## Gallus gallus USP48 Ubiquitin carboxyl-terminal hydrolase 48 [Q5ZM45]

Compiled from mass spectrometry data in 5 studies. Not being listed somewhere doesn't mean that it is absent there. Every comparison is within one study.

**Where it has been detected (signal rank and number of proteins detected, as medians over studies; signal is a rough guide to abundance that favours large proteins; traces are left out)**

- DT40 cells: #3000 of 5100 (2 studies, 2300 to 3700)
- chondrogenic micromass culture: #3600 of 5900 (1 study)
- bursa of Fabricius (Gallus gallus with Reticuloendotheliosis virus): #3800 of 5600 (1 study)
- midbrain: #4000 of 5800 (1 study)

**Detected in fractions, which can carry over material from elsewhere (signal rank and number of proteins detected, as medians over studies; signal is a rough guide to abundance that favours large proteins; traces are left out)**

- DT40 cells, chromatin: #1400 of 5700 (1 study)

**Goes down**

- chondrogenic micromass cultures from chicken embryonic limb bud chondroprogenitor cells; day 6 vs day 1 of chondrogenic culture: 1.5-fold (n=3)